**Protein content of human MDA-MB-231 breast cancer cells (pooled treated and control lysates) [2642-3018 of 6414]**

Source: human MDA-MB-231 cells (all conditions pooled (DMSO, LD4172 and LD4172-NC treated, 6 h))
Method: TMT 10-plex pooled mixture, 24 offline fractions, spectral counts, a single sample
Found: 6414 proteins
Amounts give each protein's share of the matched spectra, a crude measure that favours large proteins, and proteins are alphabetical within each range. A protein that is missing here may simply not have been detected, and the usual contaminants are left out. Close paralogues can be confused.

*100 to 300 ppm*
ACAT2 (Acetyl-CoA acetyltransferase, cytosolic)
AFF4 (AF4/FMR2 family member 4)
AK4 (Adenylate kinase 4, mitochondrial)
ALDH1B1 (Aldehyde dehydrogenase X, mitochondrial)
ANAPC7 (Anaphase-promoting complex subunit 7)
ANO6 (Anoctamin-6)
ARF4 (ADP-ribosylation factor 4)
ARHGEF10 (Rho guanine nucleotide exchange factor 10)
ARL8B (ADP-ribosylation factor-like protein 8B)
ASPSCR1 (Tether containing UBX domain for GLUT4)
ASS1 (Argininosuccinate synthase)
ATP5PD (ATP synthase peripheral stalk subunit d, mitochondrial)
AUP1 (Lipid droplet-regulating VLDL assembly factor AUP1)
BAIAP2L1 (BAR/IMD domain-containing adapter protein 2-like 1)
BANF1 (Barrier-to-autointegration factor)
BIN1 (Myc box-dependent-interacting protein 1)
BLTP2 (Bridge-like lipid transfer protein family member 2)
BRD7 (Bromodomain-containing protein 7)
BRIP1 (Fanconi anemia group J protein)
C1QBP (Complement component 1 Q subcomponent-binding protein, mitochondrial)
CALCOCO1 (Calcium-binding and coiled-coil domain-containing protein 1)
CAMK2G (Calcium/calmodulin-dependent protein kinase type II subunit gamma)
CAP2 (Adenylyl cyclase-associated protein 2)
CARS2 (Probable cysteine--tRNA ligase, mitochondrial)
CCDC88C (Protein Daple)
CDC16 (Cell division cycle protein 16 homolog)
CEP135 (Centrosomal protein of 135 kDa)
CHTF18 (Chromosome transmission fidelity protein 18 homolog)
CIAPIN1 (Anamorsin)
CKAP2L (Cytoskeleton-associated protein 2-like)
CNNM3 (Metal transporter CNNM3)
COX5B (Cytochrome c oxidase subunit 5B, mitochondrial)
CPOX (Oxygen-dependent coproporphyrinogen-III oxidase, mitochondrial)
CRAT (Carnitine O-acetyltransferase)
CTIF (CBP80/20-dependent translation initiation factor)
CYB5R1 (NADH-cytochrome b5 reductase 1)
DCBLD2 (Discoidin, CUB and LCCL domain-containing protein 2)
DCPS (m7GpppX diphosphatase)
DDX41 (Probable ATP-dependent RNA helicase DDX41)
DNAJB14 (DnaJ homolog subfamily B member 14)
DNAJC8 (DnaJ homolog subfamily C member 8)
DNPH1 (5-hydroxymethyl-dUMP N-hydrolase)
DPH2 (2-(3-amino-3-carboxypropyl)histidine synthase subunit 2)
DTX3L (E3 ubiquitin-protein ligase DTX3L)
DUT (Deoxyuridine 5'-triphosphate nucleotidohydrolase, mitochondrial)
EBNA1BP2 (Probable rRNA-processing protein EBP2)
EDF1 (Endothelial differentiation-related factor 1)
EGLN1 (Egl nine homolog 1)
EIF1AX (Eukaryotic translation initiation factor 1A, X-chromosomal)
EIF3M (Eukaryotic translation initiation factor 3 subunit M)
EOGT (EGF domain-specific O-linked N-acetylglucosamine transferase)
ERI1 (3'-5' exoribonuclease 1)
EXT2 (Exostosin-2)
FAF2 (FAS-associated factor 2)
FAR1 (Fatty acyl-CoA reductase 1)
FARP1 (FERM, ARHGEF and pleckstrin domain-containing protein 1)
FBXO38 (F-box only protein 38)
FBXW11 (F-box/WD repeat-containing protein 11)
FN3KRP (Ketosamine-3-kinase)
FNBP4 (Formin-binding protein 4)
GCFC2 (Intron Large complex component GCFC2)
GMFB (Glia maturation factor beta)
GORASP2 (Golgi reassembly-stacking protein 2)
GRK2 (Beta-adrenergic receptor kinase 1)
GSR (Glutathione reductase, mitochondrial)
HADH (Hydroxyacyl-coenzyme A dehydrogenase, mitochondrial)
HBS1L (HBS1-like protein)
HEATR5A (HEAT repeat-containing protein 5A)
IGFBP7 (Insulin-like growth factor-binding protein 7)
IGSF8 (Immunoglobulin superfamily member 8)
INTS7 (Integrator complex subunit 7)
LAMTOR1 (Ragulator complex protein LAMTOR1)
LRRC8A (Volume-regulated anion channel subunit LRRC8A)
LSM14A (Protein LSM14 homolog A)
MALT1 (Mucosa-associated lymphoid tissue lymphoma translocation protein 1)
MAP1S (Microtubule-associated protein 1S)
MARCHF7 (E3 ubiquitin-protein ligase MARCHF7)
MED1 (Mediator of RNA polymerase II transcription subunit 1)
MIOS (GATOR2 complex protein MIOS)
MKRN2 (E3 ubiquitin-protein ligase makorin-2)
MLKL (Mixed lineage kinase domain-like protein)
NBEAL2 (Neurobeachin-like protein 2)
NCSTN (Nicastrin)
NDE1 (Nuclear distribution protein nudE homolog 1)
NDUFS4 (NADH dehydrogenase [ubiquinone] iron-sulfur protein 4, mitochondrial)
NEK4 (Serine/threonine-protein kinase Nek4)
NELFB (Negative elongation factor B)
NKTR (NK-tumor recognition protein)
NUP58 (Nucleoporin p58/p45)
OPLAH (5-oxoprolinase)
PAFAH1B3 (Platelet-activating factor acetylhydrolase IB subunit alpha1)
PANK2 (Pantothenate kinase 2, mitochondrial)
PAPSS1 (Bifunctional 3'-phosphoadenosine 5'-phosphosulfate synthase 1)
PARP10 (Protein mono-ADP-ribosyltransferase PARP10)
PARP14 (Protein mono-ADP-ribosyltransferase PARP14)
PAXX (Protein PAXX)
PELP1 (Proline-, glutamic acid- and leucine-rich protein 1)
PGM2L1 (Glucose 1,6-bisphosphate synthase)
PGRMC1 (Membrane-associated progesterone receptor component 1)
PHPT1 (14 kDa phosphohistidine phosphatase)
PHRF1 (PHD and RING finger domain-containing protein 1)
PIK3R1 (Phosphatidylinositol 3-kinase regulatory subunit alpha)
PIKFYVE (1-phosphatidylinositol 3-phosphate 5-kinase)
PIN4 (Peptidyl-prolyl cis-trans isomerase NIMA-interacting 4)
PLCD3 (1-phosphatidylinositol 4,5-bisphosphate phosphodiesterase delta-3)
PLEKHA6 (Pleckstrin homology domain-containing family A member 6)
PMPCB (Mitochondrial-processing peptidase subunit beta)
POLR2E (DNA-directed RNA polymerases I, II, and III subunit RPABC1)
PPME1 (Protein phosphatase methylesterase 1)
PPP2R3A (Serine/threonine-protein phosphatase 2A regulatory subunit B'' subunit alpha)
PRKAR2B (cAMP-dependent protein kinase type II-beta regulatory subunit)
PRNP (Major prion protein)
PTK2B (Protein-tyrosine kinase 2-beta)
PTPRJ (Receptor-type tyrosine-protein phosphatase eta)
PWP1 (Periodic tryptophan protein 1 homolog)
RAB21 (Ras-related protein Rab-21)
RAVER1 (Ribonucleoprotein PTB-binding 1)
RBCK1 (RanBP-type and C3HC4-type zinc finger-containing protein 1)
RBPJ (Recombining binding protein suppressor of hairless)
REXO2 (Oligoribonuclease, mitochondrial)
RIOK1 (Serine/threonine-protein kinase RIO1)
RIOX1 (Ribosomal oxygenase 1)
RNF10 (E3 ubiquitin-protein ligase RNF10)
RPA2 (Replication protein A 32 kDa subunit)
RPS20 (Small ribosomal subunit protein uS10)
RPUSD2 (Pseudouridylate synthase RPUSD2)
RRP1 (Ribosomal RNA processing protein 1 homolog A)
RSL1D1 (Ribosomal L1 domain-containing protein 1)
SCAF1 (Splicing factor, arginine/serine-rich 19)
SCP2 (Sterol carrier protein 2)
SCYL2 (SCY1-like protein 2)
SEH1L (Nucleoporin SEH1)
SIK3 (Serine/threonine-protein kinase SIK3)
SLC25A10 (Mitochondrial dicarboxylate carrier)
SLC2A1 (Solute carrier family 2, facilitated glucose transporter member 1)
SLFN5 (Schlafen family member 5)
SNX7 (Sorting nexin-7)
SNX9 (Sorting nexin-9)
SPANXD/SPANXC (Sperm protein associated with the nucleus on the X chromosome D)
SPAST (Spastin)
SPTLC1 (Serine palmitoyltransferase 1)
SSH3 (Protein phosphatase Slingshot homolog 3)
STAT2 (Signal transducer and activator of transcription 2)
STX18 (Syntaxin-18)
TANGO6 (Transport and Golgi organization protein 6 homolog)
TELO2 (Telomere length regulation protein TEL2 homolog)
TERF2 (Telomeric repeat-binding factor 2)
TGFBRAP1 (Transforming growth factor-beta receptor-associated protein 1)
THUMPD1 (THUMP domain-containing protein 1)
TMX3 (Protein disulfide-isomerase TMX3)
TOE1 (Target of EGR1 protein 1)
TOM1L2 (TOM1-like protein 2)
TRIP13 (Pachytene checkpoint protein 2 homolog)
TRPM6 (Transient receptor potential cation channel subfamily M member 6)
UBA5 (Ubiquitin-like modifier-activating enzyme 5)
UBE2Z (Ubiquitin-conjugating enzyme E2 Z)
UIMC1 (BRCA1-A complex subunit RAP80)
VAPA (Vesicle-associated membrane protein-associated protein A)
VIRMA (Protein virilizer homolog)
WDR26 (WD repeat-containing protein 26)
WDR7 (WD repeat-containing protein 7)
WDR74 (WD repeat-containing protein 74)
XPO4 (Exportin-4)
XRCC4 (DNA repair protein XRCC4)
YKT6 (Synaptobrevin homolog YKT6)
ZFP91 (E3 ubiquitin-protein ligase ZFP91)
ZFYVE16 (Zinc finger FYVE domain-containing protein 16)
ZNF462 (Zinc finger protein 462)
ZNHIT6 (Box C/D snoRNA protein 1)

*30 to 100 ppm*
ABHD12 (Lysophosphatidylserine lipase ABHD12)
ACOX3 (Peroxisomal acyl-coenzyme A oxidase 3)
ACY1 (Aminoacylase-1)
ADGRE5 (Adhesion G protein-coupled receptor E5)
ADRM1 (Proteasomal ubiquitin receptor ADRM1)
AIFM2 (Ferroptosis suppressor protein 1)
AIP (AH receptor-interacting protein)
ALMS1 (Centrosome-associated protein ALMS1)
AMBRA1 (Activating molecule in BECN1-regulated autophagy protein 1)
ANAPC5 (Anaphase-promoting complex subunit 5)
ARHGAP42 (Rho GTPase-activating protein 42)
ATAD1 (Outer mitochondrial transmembrane helix translocase)
ATP5PF (ATP synthase peripheral stalk subunit F6, mitochondrial)
ATP6V0A1 (V-type proton ATPase 116 kDa subunit a 1)
BABAM1 (BRISC and BRCA1-A complex member 1)
BAG3 (BAG family molecular chaperone regulator 3)
BLMH (Bleomycin hydrolase)
BLVRA (Biliverdin reductase A)
BPGM (Bisphosphoglycerate mutase)
BRD2 (Bromodomain-containing protein 2)
BRPF1 (Peregrin)
C17orf75 (Protein Njmu-R1)
C1GALT1 (Glycoprotein-N-acetylgalactosamine 3-beta-galactosyltransferase 1)
C8orf33 (UPF0488 protein C8orf33)
CASP8AP2 (CASP8-associated protein 2)
CCDC25 (Coiled-coil domain-containing protein 25)
CCDC80 (Coiled-coil domain-containing protein 80)
CCNB1 (G2/mitotic-specific cyclin-B1)
CDK2 (Cyclin-dependent kinase 2)
CDK5RAP3 (CDK5 regulatory subunit-associated protein 3)
CFB (Complement factor B)
CFL2 (Cofilin-2)
CHM (Rab proteins geranylgeranyltransferase component A 1)
CHMP7 (Charged multivesicular body protein 7)
CHP1 (Calcineurin B homologous protein 1)
CHTOP (Chromatin target of PRMT1 protein)
CIRBP (Cold-inducible RNA-binding protein)
CISD2 (CDGSH iron-sulfur domain-containing protein 2)
CLCN7 (H(+)/Cl(-) exchange transporter 7)
CLMN (Calmin)
COG3 (Conserved oligomeric Golgi complex subunit 3)
COIL (Coilin)
COPS6 (COP9 signalosome complex subunit 6)
CPSF4 (Cleavage and polyadenylation specificity factor subunit 4)
CRELD1 (Protein disulfide isomerase CRELD1)
CSK (Tyrosine-protein kinase CSK)
CTSA (Lysosomal protective protein)
DCAF5 (DDB1- and CUL4-associated factor 5)
DDX20 (Probable ATP-dependent RNA helicase DDX20)
DERL1 (Derlin-1)
DIMT1 (Dimethyladenosine transferase)
DNAJC16 (DnaJ homolog subfamily C member 16)
DPM1 (Dolichol-phosphate mannosyltransferase subunit 1)
DUS3L (tRNA-dihydrouridine(47) synthase [NAD(P)(+)]-like)
DUSP12 (Dual specificity protein phosphatase 12)
DYNLL1 (Dynein light chain 1, cytoplasmic)
DYNLL2 (Dynein light chain 2, cytoplasmic)
EEF1E1 (Eukaryotic translation elongation factor 1 epsilon-1)
ELP2 (Elongator complex protein 2)
ELP3 (Elongator complex protein 3)
EPM2AIP1 (EPM2A-interacting protein 1)
FAM111A (Serine protease FAM111A)
FAM114A1 (Protein NOXP20)
FARS2 (Phenylalanine--tRNA ligase, mitochondrial)
FKBP3 (Peptidyl-prolyl cis-trans isomerase FKBP3)
FPGT (Fucose-1-phosphate guanylyltransferase)
FRG1 (Protein FRG1)
FRMD8 (FERM domain-containing protein 8)
GALNT5 (Polypeptide N-acetylgalactosaminyltransferase 5)
GFM2 (Ribosome-releasing factor 2, mitochondrial)
GMPR2 (GMP reductase 2)
GNAI3 (Guanine nucleotide-binding protein G(i) subunit alpha-3)
GPC6 (Glypican-6)
HEATR3 (HEAT repeat-containing protein 3)
HEXA (Beta-hexosaminidase subunit alpha)
HMGB3 (High mobility group protein B3)
HOMER3 (Homer protein homolog 3)
HYPK (Huntingtin-interacting protein K)
IFIH1 (Interferon-induced helicase C domain-containing protein 1)
INPP4A (Inositol polyphosphate-4-phosphatase type I A)
INTS2 (Integrator complex subunit 2)
INTS8 (Integrator complex subunit 8)
ITM2C (Integral membrane protein 2C)
JPT2 (Jupiter microtubule associated homolog 2)
KIAA0319L (Dyslexia-associated protein KIAA0319-like protein)
KIF20A (Kinesin-like protein KIF20A)
KIRREL1 (Kin of IRRE-like protein 1)
KYAT3 (Kynurenine--oxoglutarate transaminase 3)
LANCL2 (LanC-like protein 2)
LIMS1 (LIM and senescent cell antigen-like-containing domain protein 1)
LNPK (Endoplasmic reticulum junction formation protein lunapark)
LSM14B (Protein LSM14 homolog B)
MBD3 (Methyl-CpG-binding domain protein 3)
MECP2 (Methyl-CpG-binding protein 2)
MED13L (Mediator of RNA polymerase II transcription subunit 13-like)
MED17 (Mediator of RNA polymerase II transcription subunit 17)
MESD (LRP chaperone MESD)
MFAP1 (Microfibrillar-associated protein 1)
MRPL11 (Large ribosomal subunit protein uL11m)
MRPL15 (Large ribosomal subunit protein uL15m)
MRPL2 (Large ribosomal subunit protein uL2m)
MRPL39 (Large ribosomal subunit protein mL39)
MRPL44 (Large ribosomal subunit protein mL44)
MTIF2 (Translation initiation factor IF-2, mitochondrial)
MTM1 (Myotubularin)
MYD88 (Myeloid differentiation primary response protein MyD88)
MYG1 (MYG1 exonuclease)
NAGK (N-acetyl-D-glucosamine kinase)
NAPG (Gamma-soluble NSF attachment protein)
NBEAL1 (Neurobeachin-like protein 1)
NCOA7 (Nuclear receptor coactivator 7)
NDUFA10 (NADH dehydrogenase [ubiquinone] 1 alpha subcomplex subunit 10, mitochondrial)
NDUFAF3 (NADH dehydrogenase [ubiquinone] 1 alpha subcomplex assembly factor 3)
NDUFB10 (NADH dehydrogenase [ubiquinone] 1 beta subcomplex subunit 10)
NDUFV2 (NADH dehydrogenase [ubiquinone] flavoprotein 2, mitochondrial)
NEK7 (Serine/threonine-protein kinase Nek7)
NISCH (Nischarin)
NMRAL1 (NmrA-like family domain-containing protein 1)
NOC2L (Nucleolar complex protein 2 homolog)
NOL11 (Nucleolar protein 11)
NT5C3A (Cytosolic 5'-nucleotidase 3A)
NT5DC3 (5'-nucleotidase domain-containing protein 3)
NUCB2 (Nucleobindin-2)
NUDT9 (ADP-ribose pyrophosphatase, mitochondrial)
NUTF2 (Nuclear transport factor 2)
OSBPL9 (Oxysterol-binding protein-related protein 9)
OSGEP (tRNA N6-adenosine threonylcarbamoyltransferase)
PANK4 (4'-phosphopantetheine phosphatase)
PAXBP1 (PAX3- and PAX7-binding protein 1)
PCNP (PEST proteolytic signal-containing nuclear protein)
PCYOX1 (Prenylcysteine oxidase 1)
PDXDC1 (Pyridoxal-dependent decarboxylase domain-containing protein 1)
PEX19 (Peroxisomal biogenesis factor 19)
PHYHD1 (Phytanoyl-CoA dioxygenase domain-containing protein 1)
PIBF1 (Progesterone-induced-blocking factor 1)
PJA2 (E3 ubiquitin-protein ligase Praja-2)
PLBD2 (Putative phospholipase B-like 2)
PMVK (Phosphomevalonate kinase)
POFUT2 (GDP-fucose protein O-fucosyltransferase 2)
POLR2H (DNA-directed RNA polymerases I, II, and III subunit RPABC3)
POLR3C (DNA-directed RNA polymerase III subunit RPC3)
PRIM2 (DNA primase large subunit)
PRPSAP1 (Phosphoribosyl pyrophosphate synthase-associated protein 1)
PRPSAP2 (Phosphoribosyl pyrophosphate synthase-associated protein 2)
PRRC1 (Protein PRRC1)
PSMB7 (Proteasome subunit beta type-7)
PSMC3IP (Homologous-pairing protein 2 homolog)
PUS7 (Pseudouridylate synthase 7 homolog)
PYCR2 (Pyrroline-5-carboxylate reductase 2)
Q6ZSR9 (Uncharacterized protein FLJ45252)
RAPGEF2 (Rap guanine nucleotide exchange factor 2)
RCC1L (RCC1-like G exchanging factor-like protein)
RCN2 (Reticulocalbin-2)
RING1 (E3 ubiquitin-protein ligase RING1)
RIOK2 (Serine/threonine-protein kinase RIO2)
RPIA (Ribose-5-phosphate isomerase)
RTRAF (RNA transcription, translation and transport factor protein)
SAAL1 (Protein SAAL1)
SAMD4A (Protein Smaug homolog 1)
SAR1B (Small COPII coat GTPase SAR1B)
SEPTIN8 (Septin-8)
SFSWAP (Splicing factor, suppressor of white-apricot homolog)
SH3BP4 (SH3 domain-binding protein 4)
SH3RF1 (E3 ubiquitin-protein ligase SH3RF1)
SHARPIN (Sharpin)
SHC1 (SHC-transforming protein 1)
SIRT1 (NAD-dependent protein deacetylase sirtuin-1)
SLC25A12 (Electrogenic aspartate/glutamate antiporter SLC25A12, mitochondrial)
SLC30A7 (Zinc transporter 7)
SLC7A5 (Large neutral amino acids transporter small subunit 1)
SMARCD2 (SWI/SNF-related matrix-associated actin-dependent regulator of chromatin subfamily D member 2)
SNX16 (Sorting nexin-16)
SOAT1 (Sterol O-acyltransferase 1)
SOWAHC (Ankyrin repeat domain-containing protein SOWAHC)
SPATS2 (Spermatogenesis-associated serine-rich protein 2)
SPDL1 (Protein Spindly)
SRA1 (Steroid receptor RNA activator 1)
SREK1 (Splicing regulatory glutamine/lysine-rich protein 1)
SRSF11 (Serine/arginine-rich splicing factor 11)
STRIP1 (Striatin-interacting protein 1)
STRN4 (Striatin-4)
SUB1 (Activated RNA polymerase II transcriptional coactivator p15)
SUMF2 (Inactive C-alpha-formylglycine-generating enzyme 2)
TBC1D2B (TBC1 domain family member 2B)
TBC1D8B (TBC1 domain family member 8B)
TCHH (Trichohyalin)
THOC3 (THO complex subunit 3)
TICAM2/TMED7 (TIR domain-containing adapter molecule 2)
TM9SF2 (Transmembrane 9 superfamily member 2)
TMEM30A (Cell cycle control protein 50A)
TNFRSF10D (Tumor necrosis factor receptor superfamily member 10D)
TP53 (Cellular tumor antigen p53)
TRAPPC4 (Trafficking protein particle complex subunit 4)
TTC27 (Tetratricopeptide repeat protein 27)
TXNIP (Thioredoxin-interacting protein)
UBE2C (Ubiquitin-conjugating enzyme E2 C)
UBE2K (Ubiquitin-conjugating enzyme E2 K)
UBQLN2 (Ubiquilin-2)
USP11 (Ubiquitin carboxyl-terminal hydrolase 11)
USP48 (Ubiquitin carboxyl-terminal hydrolase 48)
VAMP2 (Vesicle-associated membrane protein 2)
WASL (Actin nucleation-promoting factor WASL)
WDR12 (Ribosome biogenesis protein WDR12)
WDR13 (WD repeat-containing protein 13)
WDR75 (WD repeat-containing protein 75)
WEE1 (Wee1-like protein kinase)
ZNF512B (Zinc finger protein 512B)
ZNF808 (Zinc finger protein 808)